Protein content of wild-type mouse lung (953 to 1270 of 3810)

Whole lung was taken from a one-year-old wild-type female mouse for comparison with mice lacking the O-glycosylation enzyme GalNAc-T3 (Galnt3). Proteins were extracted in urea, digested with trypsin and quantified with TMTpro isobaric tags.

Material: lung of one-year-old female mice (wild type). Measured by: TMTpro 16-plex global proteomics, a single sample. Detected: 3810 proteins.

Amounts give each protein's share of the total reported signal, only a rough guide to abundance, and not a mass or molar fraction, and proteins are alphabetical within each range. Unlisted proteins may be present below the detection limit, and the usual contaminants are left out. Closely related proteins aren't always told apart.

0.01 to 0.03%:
Gene,Protein
Aacs,Acetoacetyl-CoA synthetase
Abi1,Abl interactor 1
Ablim1,Actin-binding LIM protein 1
Acat2,"Acetyl-CoA acetyltransferase, cytosolic"
Acp1,Low molecular weight phosphotyrosine protein phosphatase
Acyp1,Acylphosphatase-1
Add2,Beta-adducin
Adipoq,Adiponectin
Afg3l2,Mitochondrial inner membrane m-AAA protease component AFG3L2
Ak2,"Adenylate kinase 2, mitochondrial"
Akr1c13,Aldo-keto reductase family 1 member C13
Aldh1a2,Retinal dehydrogenase 2
Ank3,Ankyrin-3
Ap3b1,AP-3 complex subunit beta-1
Apmap,Adipocyte plasma membrane-associated protein
Apoc3,Apolipoprotein C-III
Arap1,"Arf-GAP with Rho-GAP domain, ANK repeat and PH domain-containing protein 1"
Arcn1,Coatomer subunit delta
Arl3,ADP-ribosylation factor-like protein 3
Arl8b,ADP-ribosylation factor-like protein 8B
Arpc1a,Actin-related protein 2/3 complex subunit 1A
As3mt,Arsenite methyltransferase
Atg7,Ubiquitin-like modifier-activating enzyme ATG7
Atox1,Copper transport protein ATOX1
Atp1b3,Sodium/potassium-transporting ATPase subunit beta-3
Atp2b4,Plasma membrane calcium-transporting ATPase 4
Atp5if1,"ATPase inhibitor, mitochondrial"
Atp8a1,Phospholipid-transporting ATPase IA
Auh,"Methylglutaconyl-CoA hydratase, mitochondrial"
B2m,Beta-2-microglobulin
Bag3,BAG family molecular chaperone regulator 3
Brk1,Protein BRICK1
Bsg,Basigin
Btf3,Transcription factor BTF3
C1qbp,"Complement component 1 Q subcomponent-binding protein, mitochondrial"
Camk2d,Calcium/calmodulin-dependent protein kinase type II subunit delta
Cap2,Adenylyl cyclase-associated protein 2
Capg,Macrophage-capping protein
Caprin1,Caprin-1
Cd2ap,CD2-associated protein
Cdc42bpb,Serine/threonine-protein kinase MRCK beta
Cds2,Phosphatidate cytidylyltransferase 2
Celf2,CUGBP Elav-like family member 2
Cenpv,Centromere protein V
Chmp1b1,Charged multivesicular body protein 1B1
Chmp5,Charged multivesicular body protein 5
Cnbp,CCHC-type zinc finger nucleic acid binding protein
Cnot1,CCR4-NOT transcription complex subunit 1
Col14a1,Collagen alpha-1(XIV) chain
Col4a1,Collagen alpha-1(IV) chain
Cops3,COP9 signalosome complex subunit 3
Cops5,COP9 signalosome complex subunit 5
Coro7,Coronin-7
Cpn2,Carboxypeptidase N subunit 2
Cpne3,Copine-3
Cpt1a,"Carnitine O-palmitoyltransferase 1, liver isoform"
Creld2,Protein disulfide isomerase Creld2
Csnk2a1,Casein kinase II subunit alpha
Ctsh,Pro-cathepsin H
Ctsz,Cathepsin Z
Cul1,Cullin-1
Cul3,Cullin-3
Dag1,Dystroglycan 1
Ddah1,"N(G),N(G)-dimethylarginine dimethylaminohydrolase 1"
Ddi2,Protein DDI1 homolog 2
Ddx6,Probable ATP-dependent RNA helicase DDX6
Dek,Protein DEK
Dhdh,"Trans-1,2-dihydrobenzene-1,2-diol dehydrogenase"
Dhrs11,Dehydrogenase/reductase SDR family member 11
Diaph1,Protein diaphanous homolog 1
Dnaja1,DnaJ homolog subfamily A member 1
Dnajb4,DnaJ homolog subfamily B member 4
Dnajc3,DnaJ homolog subfamily C member 3
Dnajc8,DnaJ homolog subfamily C member 8
Dpysl5,Dihydropyrimidinase-related protein 5
Dusp3,Dual specificity protein phosphatase 3
Ecpas,Proteasome adapter and scaffold protein ECM29
Eef1b,Elongation factor 1-beta
Eif2s3x,"Eukaryotic translation initiation factor 2 subunit 3, X-linked"
Eif3b,Eukaryotic translation initiation factor 3 subunit B
Eif3d,Eukaryotic translation initiation factor 3 subunit D
Eif3e,Eukaryotic translation initiation factor 3 subunit E
Eif3f,Eukaryotic translation initiation factor 3 subunit F
Eif3g,Eukaryotic translation initiation factor 3 subunit G
Eif3i,Eukaryotic translation initiation factor 3 subunit I
Eif3j2,Eukaryotic translation initiation factor 3 subunit J-B
Eif4g2,Eukaryotic translation initiation factor 4 gamma 2
Eml2,Echinoderm microtubule-associated protein-like 2
Epcam,Epithelial cell adhesion molecule
Eppk1,Epiplakin
Eps15,Epidermal growth factor receptor substrate 15
Eps8l2,Epidermal growth factor receptor kinase substrate 8-like protein 2
Erp29,Endoplasmic reticulum resident protein 29
Fahd2a,"Oxaloacetate tautomerase Fahd2a, mitochondrial"
Fam114a2,Protein FAM114A2
Fbln1,Fibulin-1
Fech,"Ferrochelatase, mitochondrial"
Fgf1,Fibroblast growth factor 1
Fis1,Mitochondrial fission 1 protein
Fkbp3,Peptidyl-prolyl cis-trans isomerase FKBP3
Flii,Protein flightless-1 homolog
Galk1,Galactokinase
Gmps,GMP synthase [glutamine-hydrolyzing]
Gnb1,Guanine nucleotide-binding protein G(I)/G(S)/G(T) subunit beta-1
Gng12,Guanine nucleotide-binding protein G(I)/G(S)/G(O) subunit gamma-12
Gphn,Gephyrin
Gps1,COP9 signalosome complex subunit 1
Gpx4,Phospholipid hydroperoxide glutathione peroxidase GPX4
Grb2,Growth factor receptor-bound protein 2
Grhpr,Glyoxylate reductase/hydroxypyruvate reductase
H2-D1,"H-2 class I histocompatibility antigen, D-B alpha chain"
Hagh,"Hydroxyacylglutathione hydrolase, mitochondrial"
Hars1,"Histidine--tRNA ligase, cytoplasmic"
Hdhd2,Haloacid dehalogenase-like hydrolase domain-containing protein 2
Hexb,Beta-hexosaminidase subunit beta
Hibadh,"3-hydroxyisobutyrate dehydrogenase, mitochondrial"
Hint1,Adenosine 5'-monophosphoramidase HINT1
Hip1r,Huntingtin-interacting protein 1-related protein
Hm13,Signal peptide peptidase
Hmga1,High mobility group protein HMG-I/HMG-Y
Hpcal1,Hippocalcin-like protein 1
Hpgd,15-hydroxyprostaglandin dehydrogenase [NAD(+)]
Hprt1,Hypoxanthine-guanine phosphoribosyltransferase
Hras,GTPase HRas
Hsd17b11,Estradiol 17-beta-dehydrogenase 11
Hsd17b12,Very-long-chain 3-oxoacyl-CoA reductase
Hsd17b13,17-beta-hydroxysteroid dehydrogenase 13
Hsd17b8,(3R)-3-hydroxyacyl-CoA dehydrogenase
Hspa2,Heat shock-related 70 kDa protein 2
Ide,Insulin-degrading enzyme
Igbp1,Immunoglobulin-binding protein 1
Ilf2,Interleukin enhancer-binding factor 2
Impa1,Inositol monophosphatase 1
Inpp1,Inositol polyphosphate 1-phosphatase
Ipo7,Importin-7
Iqgap2,Ras GTPase-activating-like protein IQGAP2
Isoc1,Isochorismatase domain-containing protein 1
Itga2b,Integrin alpha-IIb
Itga8,Integrin alpha-8
Itgb2,Integrin beta-2
Itgb3,Integrin beta-3
Itpa,Inosine triphosphate pyrophosphatase
Kars1,Lysine--tRNA ligase
Khdrbs1,"KH domain-containing, RNA-binding, signal transduction-associated protein 1"
Kpna3,Importin subunit alpha-4
Ktn1,Kinectin
Lamb3,Laminin subunit beta-3
Lamp1,Lysosome-associated membrane glycoprotein 1
Lbr,Delta(14)-sterol reductase LBR
Lgals3,Galectin-3
Lpcat1,Lysophosphatidylcholine acyltransferase 1
Lrba,Lipopolysaccharide-responsive and beige-like anchor protein
Lrpap1,Alpha-2-macroglobulin receptor-associated protein
Lsp1,Lymphocyte-specific protein 1
Luc7l2,Putative RNA-binding protein Luc7-like 2
M6pr,Cation-dependent mannose-6-phosphate receptor
Man2c1,Alpha-mannosidase 2C1
Manf,Mesencephalic astrocyte-derived neurotrophic factor
Maoa,Amine oxidase [flavin-containing] A
Mapk1,Mitogen-activated protein kinase 1
Mapre1,Microtubule-associated protein RP/EB family member 1
Mapre2,Microtubule-associated protein RP/EB family member 2
Mapre3,Microtubule-associated protein RP/EB family member 3
Mat2a,S-adenosylmethionine synthase isoform type-2
Mbnl1,Muscleblind-like protein 1
Mcam,Cell surface glycoprotein MUC18
Mdp1,Magnesium-dependent phosphatase 1
Mesd,LRP chaperone MESD
Mob1b,MOB kinase activator 1B
Mpc2,Mitochondrial pyruvate carrier 2
Mri1,Methylthioribose-1-phosphate isomerase
Msra,Mitochondrial peptide methionine sulfoxide reductase
Myl9,Myosin regulatory light polypeptide 9
Naga,Alpha-N-acetylgalactosaminidase
Nans,N-acetylneuraminate-9-phosphate synthase
Nap1l1,Nucleosome assembly protein 1-like 1
Napa,Alpha-soluble NSF attachment protein
Ndufa12,NADH dehydrogenase [ubiquinone] 1 alpha subcomplex subunit 12
Ndufab1,"Acyl carrier protein, mitochondrial"
Ndufb10,NADH dehydrogenase [ubiquinone] 1 beta subcomplex subunit 10
Niban1,Protein Niban 1
Nqo1,NAD(P)H dehydrogenase [quinone] 1
Nrdc,Nardilysin
Nt5c3a,Cytosolic 5'-nucleotidase 3A
Nucb1,Nucleobindin-1
Osbp,Oxysterol-binding protein 1
Otub1,Ubiquitin thioesterase OTUB1
Oxsr1,Serine/threonine-protein kinase OSR1
P06330,Ig heavy chain V region AC38 205.12
Pacsin2,Protein kinase C and casein kinase substrate in neurons protein 2
Papss2,Bifunctional 3'-phosphoadenosine 5'-phosphosulfate synthase 2
Pcnp,PEST proteolytic signal-containing nuclear protein
Pdcd5,Programmed cell death protein 5
Pde5a,"cGMP-specific 3',5'-cyclic phosphodiesterase"
Pdk2,"[Pyruvate dehydrogenase (acetyl-transferring)] kinase isozyme 2, mitochondrial"
Pdxdc1,Pyridoxal-dependent decarboxylase domain-containing protein 1
Pdxk,Pyridoxal kinase
Pgm2l1,"Glucose 1,6-bisphosphate synthase"
Pgm3,Phosphoacetylglucosamine mutase
Phpt1,14 kDa phosphohistidine phosphatase
Pi4ka,Phosphatidylinositol 4-kinase alpha
Picalm,Phosphatidylinositol-binding clathrin assembly protein
Pir,Pirin
Plcb3,"1-phosphatidylinositol 4,5-bisphosphate phosphodiesterase beta-3"
Pls1,Plastin-1
Pmpca,Mitochondrial-processing peptidase subunit alpha
Pnn,Pinin
Ppic,Peptidyl-prolyl cis-trans isomerase C
Ppm1f,Protein phosphatase 1F
Ppp1ca,Serine/threonine-protein phosphatase PP1-alpha catalytic subunit
Ppp1r14a,Protein phosphatase 1 regulatory subunit 14A
Ppp6r3,Serine/threonine-protein phosphatase 6 regulatory subunit 3
Prkag1,5'-AMP-activated protein kinase subunit gamma-1
Prkar2b,cAMP-dependent protein kinase type II-beta regulatory subunit
Prrc1,Protein PRRC1
Psmb2,Proteasome subunit beta type-2
Psmb4,Proteasome subunit beta type-4
Psmd4,26S proteasome non-ATPase regulatory subunit 4
Psmd5,26S proteasome non-ATPase regulatory subunit 5
Pspc1,Paraspeckle component 1
Ptgis,Prostacyclin synthase
Ptgr1,Prostaglandin reductase 1
Ptgr2,Prostaglandin reductase 2
Ptk2,Focal adhesion kinase 1
Puf60,Poly(U)-binding-splicing factor PUF60
Purb,Transcriptional regulator protein Pur-beta
Pycard,Apoptosis-associated speck-like protein containing a CARD
Qars1,Glutamine--tRNA ligase
Rab21,Ras-related protein Rab-21
Rab5c,Ras-related protein Rab-5C
Rad23b,UV excision repair protein RAD23 homolog B
Rasip1,Ras-interacting protein 1
Rbm3,RNA-binding protein 3
Rcc2,Protein RCC2
Rcn2,Reticulocalbin-2
Rigi,Antiviral innate immune response receptor RIG-I
Rmdn1,Regulator of microtubule dynamics protein 1
Rock1,Rho-associated protein kinase 1
Rp2,Protein XRP2
Rpl10,Large ribosomal subunit protein uL16
Rpl10a,Large ribosomal subunit protein uL1
Rpl18a,Large ribosomal subunit protein eL20
Rpl21,Large ribosomal subunit protein eL21
Rpl23a,Large ribosomal subunit protein uL23
Rpl26,Large ribosomal subunit protein uL24
Rpl27,Large ribosomal subunit protein eL27
Rpl30,Large ribosomal subunit protein eL30
Rpl31,Large ribosomal subunit protein eL31
Rpl4,Large ribosomal subunit protein uL4
Rpl5,Large ribosomal subunit protein uL18
Rplp1,Large ribosomal subunit protein P1
Rps10,Small ribosomal subunit protein eS10
Rps15a,Small ribosomal subunit protein uS8
Rps17,Small ribosomal subunit protein eS17
Rps18,Small ribosomal subunit protein uS13
Rps20,Small ribosomal subunit protein uS10
Rps21,Small ribosomal subunit protein eS21
Rps23,Small ribosomal subunit protein uS12
Rps8,Small ribosomal subunit protein eS8
Safb2,Scaffold attachment factor B2
Sbds,Ribosome maturation protein SBDS
Scfd1,Sec1 family domain-containing protein 1
Sec14l4,SEC14-like protein 4
Sec22b,Vesicle-trafficking protein SEC22b
Sec61a1,Protein transport protein Sec61 subunit alpha isoform 1
Sec62,Translocation protein SEC62
Serping1,Plasma protease C1 inhibitor
Sf3a1,Splicing factor 3A subunit 1
Sfn,14-3-3 protein sigma
Sgcd,Delta-sarcoglycan
Shank3,SH3 and multiple ankyrin repeat domains protein 3
Slc12a2,Solute carrier family 12 member 2
Slc25a20,Mitochondrial carnitine/acylcarnitine carrier protein
Slmap,Sarcolemmal membrane-associated protein
Smc1a,Structural maintenance of chromosomes protein 1A
Smtn,Smoothelin
Sncg,Gamma-synuclein
Snrnp70,U1 small nuclear ribonucleoprotein 70 kDa
Snrpb,Small nuclear ribonucleoprotein-associated protein B
Snta1,Alpha-1-syntrophin
Sntb2,Beta-2-syntrophin
Snx5,Sorting nexin-5
Snx9,Sorting nexin-9
Sort1,Sortilin
Sparcl1,SPARC-like protein 1
Srrt,Serrate RNA effector molecule homolog
Srsf4,Serine/arginine-rich splicing factor 4
Ssr3,Translocon-associated protein subunit gamma
Stat3,Signal transducer and activator of transcription 3
Stk24,Serine/threonine-protein kinase 24
Stk4,Serine/threonine-protein kinase 4
Sugt1,Protein SGT1 homolog
Syne1,Nesprin-1
Syne2,Nesprin-2
Tcof1,Treacle protein
Tgfb1i1,Transforming growth factor beta-1-induced transcript 1 protein
Thrap3,Thyroid hormone receptor-associated protein 3
Tial1,Nucleolysin TIAR
Tnks1bp1,182 kDa tankyrase-1-binding protein
Tom1l2,TOM1-like protein 2
Top2b,DNA topoisomerase 2-beta
Tpd52,Tumor protein D52
Txndc17,Thioredoxin domain-containing protein 17
Txnl1,Thioredoxin-like protein 1
Uap1l1,UDP-N-acetylhexosamine pyrophosphorylase-like protein 1
Uba3,NEDD8-activating enzyme E1 catalytic subunit
Ube2m,NEDD8-conjugating enzyme Ubc12
Ugdh,UDP-glucose 6-dehydrogenase
Upf1,Regulator of nonsense transcripts 1
Usp15,Ubiquitin carboxyl-terminal hydrolase 15
Usp7,Ubiquitin carboxyl-terminal hydrolase 7
Vapa,Vesicle-associated membrane protein-associated protein A
Vasp,Vasodilator-stimulated phosphoprotein
Vps13c,Intermembrane lipid transfer protein VPS13C
Vps26a,Vacuolar protein sorting-associated protein 26A
Vps29,Vacuolar protein sorting-associated protein 29
Vps4a,Vacuolar protein sorting-associated protein 4A
Washc2,WASH complex subunit 2